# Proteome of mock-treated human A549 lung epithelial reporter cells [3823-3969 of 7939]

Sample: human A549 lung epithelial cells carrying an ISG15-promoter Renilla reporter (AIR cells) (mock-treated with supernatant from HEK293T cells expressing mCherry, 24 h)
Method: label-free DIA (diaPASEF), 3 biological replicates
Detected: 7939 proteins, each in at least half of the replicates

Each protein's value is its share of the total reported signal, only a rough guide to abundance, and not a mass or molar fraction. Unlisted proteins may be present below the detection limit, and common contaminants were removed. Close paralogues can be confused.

{"Rank": 3823, "Gene": "EP300", "Accession": "Q09472", "Protein name": "Histone acetyltransferase p300", "Amount (ppm)": 54}
{"Rank": 3824, "Gene": "LRBA", "Accession": "P50851", "Protein name": "Lipopolysaccharide-responsive and beige-like anchor protein", "Amount (ppm)": 54}
{"Rank": 3825, "Gene": "TSPAN15", "Accession": "O95858", "Protein name": "Tetraspanin-15", "Amount (ppm)": 54}
{"Rank": 3826, "Gene": "ATP6V0A1", "Accession": "Q93050", "Protein name": "V-type proton ATPase 116 kDa subunit a 1", "Amount (ppm)": 54}
{"Rank": 3827, "Gene": "TEDC2", "Accession": "Q7L2K0", "Protein name": "Tubulin epsilon and delta complex protein 2", "Amount (ppm)": 54}
{"Rank": 3828, "Gene": "TTC14", "Accession": "Q96N46", "Protein name": "Tetratricopeptide repeat protein 14", "Amount (ppm)": 54}
{"Rank": 3829, "Gene": "ROCK1", "Accession": "Q13464", "Protein name": "Rho-associated protein kinase 1", "Amount (ppm)": 54}
{"Rank": 3830, "Gene": "DDX24", "Accession": "Q9GZR7", "Protein name": "ATP-dependent RNA helicase DDX24", "Amount (ppm)": 54}
{"Rank": 3831, "Gene": "PADI2", "Accession": "Q9Y2J8", "Protein name": "Protein-arginine deiminase type-2", "Amount (ppm)": 54}
{"Rank": 3832, "Gene": "RMI2", "Accession": "Q96E14", "Protein name": "RecQ-mediated genome instability protein 2", "Amount (ppm)": 54}
{"Rank": 3833, "Gene": "DNAAF2", "Accession": "Q9NVR5", "Protein name": "Protein kintoun", "Amount (ppm)": 54}
{"Rank": 3834, "Gene": "TACC1", "Accession": "O75410", "Protein name": "Transforming acidic coiled-coil-containing protein 1", "Amount (ppm)": 54}
{"Rank": 3835, "Gene": "UPP1", "Accession": "Q16831", "Protein name": "Uridine phosphorylase 1", "Amount (ppm)": 54}
{"Rank": 3836, "Gene": "PM20D2", "Accession": "Q8IYS1", "Protein name": "Xaa-Arg dipeptidase", "Amount (ppm)": 54}
{"Rank": 3837, "Gene": "MRPL52", "Accession": "Q86TS9", "Protein name": "Large ribosomal subunit protein mL52", "Amount (ppm)": 54}
{"Rank": 3838, "Gene": "CUEDC2", "Accession": "Q9H467", "Protein name": "CUE domain-containing protein 2", "Amount (ppm)": 54}
{"Rank": 3839, "Gene": "BAIAP2L1", "Accession": "Q9UHR4", "Protein name": "BAR/IMD domain-containing adapter protein 2-like 1", "Amount (ppm)": 54}
{"Rank": 3840, "Gene": "ACAD8", "Accession": "Q9UKU7", "Protein name": "Isobutyryl-CoA dehydrogenase, mitochondrial", "Amount (ppm)": 54}
{"Rank": 3841, "Gene": "CYP20A1", "Accession": "Q6UW02", "Protein name": "Cytochrome P450 20A1", "Amount (ppm)": 54}
{"Rank": 3842, "Gene": "SNX15", "Accession": "Q9NRS6", "Protein name": "Sorting nexin-15", "Amount (ppm)": 54}
{"Rank": 3843, "Gene": "NOA1", "Accession": "Q8NC60", "Protein name": "Nitric oxide-associated protein 1", "Amount (ppm)": 54}
{"Rank": 3844, "Gene": "SGF29", "Accession": "Q96ES7", "Protein name": "SAGA-associated factor 29", "Amount (ppm)": 54}
{"Rank": 3845, "Gene": "PPP6R3", "Accession": "Q5H9R7", "Protein name": "Serine/threonine-protein phosphatase 6 regulatory subunit 3", "Amount (ppm)": 54}
{"Rank": 3846, "Gene": "MACROH2A2", "Accession": "Q9P0M6", "Protein name": "Core histone macro-H2A.2", "Amount (ppm)": 54}
{"Rank": 3847, "Gene": "GPAT3", "Accession": "Q53EU6", "Protein name": "Glycerol-3-phosphate acyltransferase 3", "Amount (ppm)": 54}
{"Rank": 3848, "Gene": "VPS18", "Accession": "Q9P253", "Protein name": "Vacuolar protein sorting-associated protein 18 homolog", "Amount (ppm)": 54}
{"Rank": 3849, "Gene": "GTF2H1", "Accession": "P32780", "Protein name": "General transcription factor IIH subunit 1", "Amount (ppm)": 54}
{"Rank": 3850, "Gene": "VPS11", "Accession": "Q9H270", "Protein name": "Vacuolar protein sorting-associated protein 11 homolog", "Amount (ppm)": 54}
{"Rank": 3851, "Gene": "ARHGEF12", "Accession": "Q9NZN5", "Protein name": "Rho guanine nucleotide exchange factor 12", "Amount (ppm)": 54}
{"Rank": 3852, "Gene": "TYK2", "Accession": "P29597", "Protein name": "Non-receptor tyrosine-protein kinase TYK2", "Amount (ppm)": 54}
{"Rank": 3853, "Gene": "NEPRO", "Accession": "Q6NW34", "Protein name": "Nucleolus and neural progenitor protein", "Amount (ppm)": 54}
{"Rank": 3854, "Gene": "TMEM87A", "Accession": "Q8NBN3", "Protein name": "Transmembrane protein 87A", "Amount (ppm)": 53}
{"Rank": 3855, "Gene": "GOLGA3", "Accession": "Q08378", "Protein name": "Golgin subfamily A member 3", "Amount (ppm)": 53}
{"Rank": 3856, "Gene": "PPP1R14B", "Accession": "Q96C90", "Protein name": "Protein phosphatase 1 regulatory subunit 14B", "Amount (ppm)": 53}
{"Rank": 3857, "Gene": "PREB", "Accession": "Q9HCU5", "Protein name": "Guanine nucleotide-exchange factor SEC12", "Amount (ppm)": 53}
{"Rank": 3858, "Gene": "PEX26", "Accession": "Q7Z412", "Protein name": "Peroxisome assembly protein 26", "Amount (ppm)": 53}
{"Rank": 3859, "Gene": "CCDC127", "Accession": "Q96BQ5", "Protein name": "Coiled-coil domain-containing protein 127", "Amount (ppm)": 53}
{"Rank": 3860, "Gene": "MIOS", "Accession": "Q9NXC5", "Protein name": "GATOR2 complex protein MIOS", "Amount (ppm)": 53}
{"Rank": 3861, "Gene": "CCNY", "Accession": "Q8ND76", "Protein name": "Cyclin-Y", "Amount (ppm)": 53}
{"Rank": 3862, "Gene": "LENG9", "Accession": "Q96B70", "Protein name": "Leukocyte receptor cluster member 9", "Amount (ppm)": 53}
{"Rank": 3863, "Gene": "CKS1B", "Accession": "P61024", "Protein name": "Cyclin-dependent kinases regulatory subunit 1", "Amount (ppm)": 53}
{"Rank": 3864, "Gene": "RABGEF1", "Accession": "Q9UJ41", "Protein name": "Rab5 GDP/GTP exchange factor", "Amount (ppm)": 53}
{"Rank": 3865, "Gene": "ZMYND8", "Accession": "Q9ULU4", "Protein name": "MYND-type zinc finger-containing chromatin reader ZMYND8", "Amount (ppm)": 53}
{"Rank": 3866, "Gene": "RAB4B", "Accession": "P61018", "Protein name": "Ras-related protein Rab-4B", "Amount (ppm)": 53}
{"Rank": 3867, "Gene": "ERCC6", "Accession": "Q03468", "Protein name": "DNA excision repair protein ERCC-6", "Amount (ppm)": 53}
{"Rank": 3868, "Gene": "GSTM3", "Accession": "P21266", "Protein name": "Glutathione S-transferase Mu 3", "Amount (ppm)": 53}
{"Rank": 3869, "Gene": "ABHD16A", "Accession": "O95870", "Protein name": "Phosphatidylserine lipase ABHD16A", "Amount (ppm)": 53}
{"Rank": 3870, "Gene": "ANO6", "Accession": "Q4KMQ2", "Protein name": "Anoctamin-6", "Amount (ppm)": 53}
{"Rank": 3871, "Gene": "LRRC14", "Accession": "Q15048", "Protein name": "Leucine-rich repeat-containing protein 14", "Amount (ppm)": 53}
{"Rank": 3872, "Gene": "SAFB2", "Accession": "Q14151", "Protein name": "Scaffold attachment factor B2", "Amount (ppm)": 53}
{"Rank": 3873, "Gene": "GABPA", "Accession": "Q06546", "Protein name": "GA-binding protein alpha chain", "Amount (ppm)": 53}
{"Rank": 3874, "Gene": "PATZ1", "Accession": "Q9HBE1", "Protein name": "POZ-, AT hook-, and zinc finger-containing protein 1", "Amount (ppm)": 53}
{"Rank": 3875, "Gene": "FLRT3", "Accession": "Q9NZU0", "Protein name": "Leucine-rich repeat transmembrane protein FLRT3", "Amount (ppm)": 53}
{"Rank": 3876, "Gene": "NDC80", "Accession": "O14777", "Protein name": "Kinetochore protein NDC80 homolog", "Amount (ppm)": 53}
{"Rank": 3877, "Gene": "UBXN2A", "Accession": "P68543", "Protein name": "UBX domain-containing protein 2A", "Amount (ppm)": 53}
{"Rank": 3878, "Gene": "TFB1M", "Accession": "Q8WVM0", "Protein name": "Dimethyladenosine transferase 1, mitochondrial", "Amount (ppm)": 53}
{"Rank": 3879, "Gene": "THOC3", "Accession": "Q96J01", "Protein name": "THO complex subunit 3", "Amount (ppm)": 53}
{"Rank": 3880, "Gene": "GOLIM4", "Accession": "O00461", "Protein name": "Golgi integral membrane protein 4", "Amount (ppm)": 53}
{"Rank": 3881, "Gene": "ENAH", "Accession": "Q8N8S7", "Protein name": "Protein enabled homolog", "Amount (ppm)": 53}
{"Rank": 3882, "Gene": "ARHGEF39", "Accession": "Q8N4T4", "Protein name": "Rho guanine nucleotide exchange factor 39", "Amount (ppm)": 53}
{"Rank": 3883, "Gene": "DOCK7", "Accession": "Q96N67", "Protein name": "Dedicator of cytokinesis protein 7", "Amount (ppm)": 53}
{"Rank": 3884, "Gene": "PANK4", "Accession": "Q9NVE7", "Protein name": "4'-phosphopantetheine phosphatase", "Amount (ppm)": 53}
{"Rank": 3885, "Gene": "PPP2R5A", "Accession": "Q15172", "Protein name": "Serine/threonine-protein phosphatase 2A 56 kDa regulatory subunit alpha isoform", "Amount (ppm)": 53}
{"Rank": 3886, "Gene": "RFX1", "Accession": "P22670", "Protein name": "MHC class II regulatory factor RFX1", "Amount (ppm)": 53}
{"Rank": 3887, "Gene": "LEMD2", "Accession": "Q8NC56", "Protein name": "LEM domain-containing protein 2", "Amount (ppm)": 53}
{"Rank": 3888, "Gene": "ERICH1", "Accession": "Q86X53", "Protein name": "Glutamate-rich protein 1", "Amount (ppm)": 53}
{"Rank": 3889, "Gene": "PPP2R5C", "Accession": "Q13362", "Protein name": "Serine/threonine-protein phosphatase 2A 56 kDa regulatory subunit gamma isoform", "Amount (ppm)": 53}
{"Rank": 3890, "Gene": "CLGN", "Accession": "O14967", "Protein name": "Calmegin", "Amount (ppm)": 53}
{"Rank": 3891, "Gene": "CUSTOS", "Accession": "Q96C57", "Protein name": "Protein CUSTOS", "Amount (ppm)": 53}
{"Rank": 3892, "Gene": "NTHL1", "Accession": "P78549", "Protein name": "Endonuclease III-like protein 1", "Amount (ppm)": 53}
{"Rank": 3893, "Gene": "CEP55", "Accession": "Q53EZ4", "Protein name": "Centrosomal protein of 55 kDa", "Amount (ppm)": 53}
{"Rank": 3894, "Gene": "CEBPD", "Accession": "P49716", "Protein name": "CCAAT/enhancer-binding protein delta", "Amount (ppm)": 53}
{"Rank": 3895, "Gene": "LCMT2", "Accession": "O60294", "Protein name": "tRNA wybutosine-synthesizing protein 4", "Amount (ppm)": 53}
{"Rank": 3896, "Gene": "WDR62", "Accession": "O43379", "Protein name": "WD repeat-containing protein 62", "Amount (ppm)": 53}
{"Rank": 3897, "Gene": "KLC4", "Accession": "Q9NSK0", "Protein name": "Kinesin light chain 4", "Amount (ppm)": 53}
{"Rank": 3898, "Gene": "ETV6", "Accession": "P41212", "Protein name": "Transcription factor ETV6", "Amount (ppm)": 53}
{"Rank": 3899, "Gene": "HINT3", "Accession": "Q9NQE9", "Protein name": "Adenosine 5'-monophosphoramidase HINT3", "Amount (ppm)": 53}
{"Rank": 3900, "Gene": "RGS10", "Accession": "O43665", "Protein name": "Regulator of G-protein signaling 10", "Amount (ppm)": 53}
{"Rank": 3901, "Gene": "TRIP6", "Accession": "Q15654", "Protein name": "Thyroid receptor-interacting protein 6", "Amount (ppm)": 53}
{"Rank": 3902, "Gene": "SCAF8", "Accession": "Q9UPN6", "Protein name": "SR-related and CTD-associated factor 8", "Amount (ppm)": 53}
{"Rank": 3903, "Gene": "LARP6", "Accession": "Q9BRS8", "Protein name": "La-related protein 6", "Amount (ppm)": 53}
{"Rank": 3904, "Gene": "LSM14A", "Accession": "Q8ND56", "Protein name": "Protein LSM14 homolog A", "Amount (ppm)": 53}
{"Rank": 3905, "Gene": "BOLA3", "Accession": "Q53S33", "Protein name": "BolA-like protein 3", "Amount (ppm)": 53}
{"Rank": 3906, "Gene": "SLC25A16", "Accession": "P16260", "Protein name": "Solute carrier family 25 member 16", "Amount (ppm)": 53}
{"Rank": 3907, "Gene": "CRYL1", "Accession": "Q9Y2S2", "Protein name": "Lambda-crystallin homolog", "Amount (ppm)": 53}
{"Rank": 3908, "Gene": "CSRP2", "Accession": "Q16527", "Protein name": "Cysteine and glycine-rich protein 2", "Amount (ppm)": 53}
{"Rank": 3909, "Gene": "ACAD11", "Accession": "Q709F0", "Protein name": "Acyl-CoA dehydrogenase family member 11", "Amount (ppm)": 53}
{"Rank": 3910, "Gene": "ASB3", "Accession": "Q9Y575", "Protein name": "Ankyrin repeat and SOCS box protein 3", "Amount (ppm)": 53}
{"Rank": 3911, "Gene": "POLR1G", "Accession": "O15446", "Protein name": "DNA-directed RNA polymerase I subunit RPA34", "Amount (ppm)": 53}
{"Rank": 3912, "Gene": "USP48", "Accession": "Q86UV5", "Protein name": "Ubiquitin carboxyl-terminal hydrolase 48", "Amount (ppm)": 53}
{"Rank": 3913, "Gene": "MAPKAP1", "Accession": "Q9BPZ7", "Protein name": "Target of rapamycin complex 2 subunit MAPKAP1", "Amount (ppm)": 53}
{"Rank": 3914, "Gene": "APIP", "Accession": "Q96GX9", "Protein name": "Methylthioribulose-1-phosphate dehydratase", "Amount (ppm)": 53}
{"Rank": 3915, "Gene": "CC2D1B", "Accession": "Q5T0F9", "Protein name": "Coiled-coil and C2 domain-containing protein 1B", "Amount (ppm)": 53}
{"Rank": 3916, "Gene": "GATM", "Accession": "P50440", "Protein name": "Glycine amidinotransferase, mitochondrial", "Amount (ppm)": 53}
{"Rank": 3917, "Gene": "ORC5", "Accession": "O43913", "Protein name": "Origin recognition complex subunit 5", "Amount (ppm)": 53}
{"Rank": 3918, "Gene": "AVL9", "Accession": "Q8NBF6", "Protein name": "Late secretory pathway protein AVL9 homolog", "Amount (ppm)": 53}
{"Rank": 3919, "Gene": "CDH1", "Accession": "P12830", "Protein name": "Cadherin-1", "Amount (ppm)": 53}
{"Rank": 3920, "Gene": "NUP188", "Accession": "Q5SRE5", "Protein name": "Nucleoporin NUP188", "Amount (ppm)": 53}
{"Rank": 3921, "Gene": "UQCC1", "Accession": "Q9NVA1", "Protein name": "Ubiquinol-cytochrome c reductase complex assembly factor 1", "Amount (ppm)": 53}
{"Rank": 3922, "Gene": "SIVA1", "Accession": "O15304", "Protein name": "Apoptosis regulatory protein Siva", "Amount (ppm)": 52}
{"Rank": 3923, "Gene": "UNC119", "Accession": "Q13432", "Protein name": "Protein unc-119 homolog A", "Amount (ppm)": 52}
{"Rank": 3924, "Gene": "OPLAH", "Accession": "O14841", "Protein name": "5-oxoprolinase", "Amount (ppm)": 52}
{"Rank": 3925, "Gene": "ZNHIT3", "Accession": "Q15649", "Protein name": "Zinc finger HIT domain-containing protein 3", "Amount (ppm)": 52}
{"Rank": 3926, "Gene": "DCBLD2", "Accession": "Q96PD2", "Protein name": "Discoidin, CUB and LCCL domain-containing protein 2", "Amount (ppm)": 52}
{"Rank": 3927, "Gene": "SECISBP2L", "Accession": "Q93073", "Protein name": "Selenocysteine insertion sequence-binding protein 2-like", "Amount (ppm)": 52}
{"Rank": 3928, "Gene": "CLMN", "Accession": "Q96JQ2", "Protein name": "Calmin", "Amount (ppm)": 52}
{"Rank": 3929, "Gene": "EPHB4", "Accession": "P54760", "Protein name": "Ephrin type-B receptor 4", "Amount (ppm)": 52}
{"Rank": 3930, "Gene": "ERBIN", "Accession": "Q96RT1", "Protein name": "Erbin", "Amount (ppm)": 52}
{"Rank": 3931, "Gene": "LRRC57", "Accession": "Q8N9N7", "Protein name": "Leucine-rich repeat-containing protein 57", "Amount (ppm)": 52}
{"Rank": 3932, "Gene": "PFDN6", "Accession": "O15212", "Protein name": "Prefoldin subunit 6", "Amount (ppm)": 52}
{"Rank": 3933, "Gene": "HSDL1", "Accession": "Q3SXM5", "Protein name": "Inactive hydroxysteroid dehydrogenase-like protein 1", "Amount (ppm)": 52}
{"Rank": 3934, "Gene": "DCK", "Accession": "P27707", "Protein name": "Deoxycytidine kinase", "Amount (ppm)": 52}
{"Rank": 3935, "Gene": "TVP23B", "Accession": "Q9NYZ1", "Protein name": "Golgi apparatus membrane protein TVP23 homolog B", "Amount (ppm)": 52}
{"Rank": 3936, "Gene": "TPX2", "Accession": "Q9ULW0", "Protein name": "Targeting protein for Xklp2", "Amount (ppm)": 52}
{"Rank": 3937, "Gene": "RNASET2", "Accession": "O00584", "Protein name": "Ribonuclease T2", "Amount (ppm)": 52}
{"Rank": 3938, "Gene": "NDEL1", "Accession": "Q9GZM8", "Protein name": "Nuclear distribution protein nudE-like 1", "Amount (ppm)": 52}
{"Rank": 3939, "Gene": "CUL5", "Accession": "Q93034", "Protein name": "Cullin-5", "Amount (ppm)": 52}
{"Rank": 3940, "Gene": "POF1B", "Accession": "Q8WVV4", "Protein name": "Protein POF1B", "Amount (ppm)": 52}
{"Rank": 3941, "Gene": "CIP2A", "Accession": "Q8TCG1", "Protein name": "Protein CIP2A", "Amount (ppm)": 52}
{"Rank": 3942, "Gene": "SERPINE1", "Accession": "P05121", "Protein name": "Plasminogen activator inhibitor 1", "Amount (ppm)": 52}
{"Rank": 3943, "Gene": "NDOR1", "Accession": "Q9UHB4", "Protein name": "NADPH-dependent diflavin oxidoreductase 1", "Amount (ppm)": 52}
{"Rank": 3944, "Gene": "GTPBP6", "Accession": "O43824", "Protein name": "Putative GTP-binding protein 6", "Amount (ppm)": 52}
{"Rank": 3945, "Gene": "ZNF281", "Accession": "Q9Y2X9", "Protein name": "Zinc finger protein 281", "Amount (ppm)": 52}
{"Rank": 3946, "Gene": "NUDT14", "Accession": "O95848", "Protein name": "Uridine diphosphate glucose pyrophosphatase NUDT14", "Amount (ppm)": 52}
{"Rank": 3947, "Gene": "PCM1", "Accession": "Q15154", "Protein name": "Pericentriolar material 1 protein", "Amount (ppm)": 52}
{"Rank": 3948, "Gene": "SPIN1", "Accession": "Q9Y657", "Protein name": "Spindlin-1", "Amount (ppm)": 52}
{"Rank": 3949, "Gene": "HELLS", "Accession": "Q9NRZ9", "Protein name": "Lymphoid-specific helicase", "Amount (ppm)": 52}
{"Rank": 3950, "Gene": "Y-FGCZCont00393", "Accession": "Y-FGCZCont00393", "Protein name": "", "Amount (ppm)": 52}
{"Rank": 3951, "Gene": "SH3BP5L", "Accession": "Q7L8J4", "Protein name": "SH3 domain-binding protein 5-like", "Amount (ppm)": 52}
{"Rank": 3952, "Gene": "SRSF4", "Accession": "Q08170", "Protein name": "Serine/arginine-rich splicing factor 4", "Amount (ppm)": 52}
{"Rank": 3953, "Gene": "MFN2", "Accession": "O95140", "Protein name": "Mitofusin-2", "Amount (ppm)": 52}
{"Rank": 3954, "Gene": "LIMCH1", "Accession": "Q9UPQ0", "Protein name": "LIM and calponin homology domains-containing protein 1", "Amount (ppm)": 52}
{"Rank": 3955, "Gene": "MTO1", "Accession": "Q9Y2Z2", "Protein name": "5-taurinomethyluridine-[tRNA] synthase subunit MTO1, mitochondrial", "Amount (ppm)": 52}
{"Rank": 3956, "Gene": "HEATR5A", "Accession": "Q86XA9", "Protein name": "HEAT repeat-containing protein 5A", "Amount (ppm)": 52}
{"Rank": 3957, "Gene": "XPOT", "Accession": "O43592", "Protein name": "Exportin-T", "Amount (ppm)": 52}
{"Rank": 3958, "Gene": "PYCARD", "Accession": "Q9ULZ3", "Protein name": "Apoptosis-associated speck-like protein containing a CARD", "Amount (ppm)": 52}
{"Rank": 3959, "Gene": "RNF113A", "Accession": "O15541", "Protein name": "E3 ubiquitin-protein ligase RNF113A", "Amount (ppm)": 52}
{"Rank": 3960, "Gene": "KLF13", "Accession": "Q9Y2Y9", "Protein name": "Krueppel-like factor 13", "Amount (ppm)": 52}
{"Rank": 3961, "Gene": "SIRPA", "Accession": "P78324", "Protein name": "Tyrosine-protein phosphatase non-receptor type substrate 1", "Amount (ppm)": 52}
{"Rank": 3962, "Gene": "KIF2C", "Accession": "Q99661", "Protein name": "Kinesin-like protein KIF2C", "Amount (ppm)": 52}
{"Rank": 3963, "Gene": "PDLIM7", "Accession": "Q9NR12", "Protein name": "PDZ and LIM domain protein 7", "Amount (ppm)": 52}
{"Rank": 3964, "Gene": "GTPBP10", "Accession": "A4D1E9", "Protein name": "GTP-binding protein 10", "Amount (ppm)": 52}
{"Rank": 3965, "Gene": "ZMYM1", "Accession": "Q5SVZ6", "Protein name": "Zinc finger MYM-type protein 1", "Amount (ppm)": 52}
{"Rank": 3966, "Gene": "BAG1", "Accession": "Q99933", "Protein name": "BAG family molecular chaperone regulator 1", "Amount (ppm)": 52}
{"Rank": 3967, "Gene": "YRDC", "Accession": "Q86U90", "Protein name": "Threonylcarbamoyl-AMP synthase", "Amount (ppm)": 52}
{"Rank": 3968, "Gene": "FAHD2A", "Accession": "Q96GK7", "Protein name": "Oxaloacetate tautomerase FAHD2A, mitochondrial", "Amount (ppm)": 52}
{"Rank": 3969, "Gene": "FLCN", "Accession": "Q8NFG4", "Protein name": "Folliculin", "Amount (ppm)": 52}